**SM 52:3;O3**

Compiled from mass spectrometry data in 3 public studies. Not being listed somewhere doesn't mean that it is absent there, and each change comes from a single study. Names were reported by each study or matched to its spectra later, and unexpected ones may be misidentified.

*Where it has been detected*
* aortic valve (Homo sapiens): 1 study
* kidney (Mus musculus): 1 study
* mPDAC1 cells (Mus musculus): 1 study
* pancreatic cancer cells (Mus musculus): 1 study

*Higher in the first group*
* fibrotic vs mildly diseased section, in tricuspid aortic valve tissue from female patients with fibro-calcific aortic valve disease: 8.1× (n=6)
* calcific vs mildly diseased section, in tricuspid aortic valve tissue from female patients with fibro-calcific aortic valve disease: 9.1× (n=6)
* calcific vs mildly diseased section, in tricuspid aortic valve tissue from male patients with fibro-calcific aortic valve disease: 3.3× (n=8)

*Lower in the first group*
* lipid-depleted vs lipid-replete serum, in RPMI, in KrasG12D; Trp53-null mouse pancreatic ductal adenocarcinoma cells (mPDAC1) cultured in RPMI-1640: 6.2× (n=3)
* lipid-depleted vs lipid-replete serum, in TIFM, in KrasG12D; Trp53-null mouse pancreatic ductal adenocarcinoma cells (mPDAC1) cultured in TIFM: 1.8× (n=3)
* lipid-depleted vs lipid-replete serum, in TIFM + arginine, in KrasG12D; Trp53-null mouse pancreatic ductal adenocarcinoma cells (mPDAC1) cultured in TIFM supplemented with 1.149 mM arginine: 2.3× (n=3)